== Gallus gallus MFN2, Dynamin-type G domain-containing protein ==

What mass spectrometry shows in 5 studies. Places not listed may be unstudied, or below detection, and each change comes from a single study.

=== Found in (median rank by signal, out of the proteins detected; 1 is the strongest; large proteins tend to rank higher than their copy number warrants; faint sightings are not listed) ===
  chondrogenic micromass culture	no. 1900 of 5900 (1 study)
  brain	no. 2200 of 6300 (1 study)
  DT40 cells	no. 3200 of 6100 (1 study)
  liver	no. 3300 of 5300 (1 study)
  midbrain	no. 3700 of 5800 (1 study)